# Got1 – Aspartate transaminase, Drosophila melanogaster [A1ZAA5]

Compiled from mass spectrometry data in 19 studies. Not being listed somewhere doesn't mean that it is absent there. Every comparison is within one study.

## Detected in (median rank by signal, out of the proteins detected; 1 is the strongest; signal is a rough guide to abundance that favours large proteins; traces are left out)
  head	#180 of 5300 (3 studies, 100 to 320)
  testis	#300 of 5700 (1 study)
  prepupa	#410 of 6900 (1 study)
  midgut	#210 of 1400 (3 studies, 79 to 230)
  S2R+ cells	#370 of 4200 (1 study)
  whole body	#350 of 3100 (3 studies, 340 to 710)
  larva	#510 of 5100 (2 studies, 140 to 880)
  S2 cells	#340 of 1400 (1 study)
  S2 cells (Drosophila melanogaster with Cricket paralysis virus)	#340 of 1400 (1 study)
  embryo	#410 of 1600 (1 study)
  female reproductive tract	#470 of 1700 (1 study)
  flight muscle	#750 of 2200 (1 study)
  male accessory gland	#740 of 1500 (1 study)

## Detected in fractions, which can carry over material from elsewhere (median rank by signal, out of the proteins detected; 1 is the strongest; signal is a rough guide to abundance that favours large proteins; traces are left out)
  brain, mitochondria	#250 of 2000 (1 study)
  L2-4 cells, cytoplasm	#330 of 3300 (1 study)
  L2-4 cells, membranes	#420 of 3900 (1 study)
  L2-4 cells, soluble nuclear extract	#590 of 3800 (1 study)
  L2-4 cells, chromatin	#620 of 3400 (1 study)

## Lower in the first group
  POLγ exonuclease-deficient mtDNA mutator vs tamas wild-type control, in fat body of third instar Drosophila melanogaster larvae: 2.2× (n=4)

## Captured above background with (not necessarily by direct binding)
  Staufen-GFP pull-down vs GFP alone, in anti-GFP pull-downs from ovaries of transgenic Drosophila melanogaster flies: quantified only in Staufen (n=3)